# Dmtn, Dematin actin binding protein, Rattus norvegicus

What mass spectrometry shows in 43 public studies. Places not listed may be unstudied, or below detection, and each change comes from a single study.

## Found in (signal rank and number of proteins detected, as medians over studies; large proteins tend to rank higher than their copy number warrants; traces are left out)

blood: #59 of 1400 (1 study)
visual cortex: #230 of 1900 (1 study)
cerebellar white matter: #640 of 4900 (1 study)
nucleus accumbens: #990 of 5900 (2 studies, 840 to 1100)
trigeminal ganglion: #1000 of 4800 (1 study)
cerebellum molecular layer: #1100 of 5100 (1 study)
neocortex: #910 of 3300 (1 study)
hippocampus: #1100 of 4200 (10 studies, middle half 930 to 1200)
frontal cortex: #1400 of 5800 (2 studies, 1100 to 1700)
medial amygdala: #1300 of 4500 (1 study)
brain: #1100 of 3300 (5 studies, 970 to 1300)
kidney: #1800 of 7300 (3 studies, 1500 to 2300)
medial prefrontal cortex: #1600 of 4500 (1 study)
kidney tubules: #2100 of 5900 (1 study)
spinal cord: #2300 of 6700 (2 studies, 1900 to 2700)
cerebral cortex: #1800 of 3900 (1 study)
neurointermediate lobe of pituitary: #2500 of 7400 (2 studies, 1500 to 3500)
primitive heart tube: #2700 of 7100 (1 study)
lung: #3200 of 7600 (2 studies, 1100 to 5300)
cultured neuronal cells: #3000 of 6300 (1 study)
heart: #2600 of 4600 (5 studies, 1400 to 3800)
cortical neurons: #2600 of 4700 (1 study)
heart primordium: #3500 of 7200 (1 study)
glomerulus: #3800 of 6200 (1 study)
right atrium: #3700 of 5700 (1 study)
INS-1E cells: #5100 of 10000 (1 study)
left atrium: #3800 of 5600 (1 study)

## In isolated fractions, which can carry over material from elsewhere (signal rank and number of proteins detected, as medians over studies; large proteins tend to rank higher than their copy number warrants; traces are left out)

right ventricle, mitochondria: #440 of 2500 (1 study)
frontal cortex, synaptosomes: #1800 of 6700 (1 study)
INS-1E cells, nucleus: #2400 of 9300 (1 study)

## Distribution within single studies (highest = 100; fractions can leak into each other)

lung 100, kidney 73
fractions of INS-1E cells: nucleus 100, cytoplasm 62, whole 26, membranes 5

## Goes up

left ventricular myocardium of adult male Sprague-Dawley rats | 4 h after 13.5 min ischemia-reperfusion vs early time point, without preconditioning | 1.9x (n=8)

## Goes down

right cerebral cortex of adult rats | MCAO with 14 days reperfusion vs sham | 1.6x (n=4)

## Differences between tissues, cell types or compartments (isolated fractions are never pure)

Rattus norvegicus | brain vs liver | quantified only in brain (n=3)
Rattus norvegicus INS-1E cells | cytoplasm vs total lysate | 1.8x higher (n=3)
Rattus norvegicus INS-1E cells | membrane fraction vs total lysate | 6.3x lower (n=3)
Rattus norvegicus INS-1E cells | nucleus vs total lysate | 3.6x higher (n=3)
Rattus norvegicus | tubules vs glomeruli, after ex vivo perifusion | 4x higher (n=3)
heart tissue of rats | right atrium vs right ventricle | 3x higher (n=3)
Rattus norvegicus | testis vs kidney | quantified only in kidney (n=4)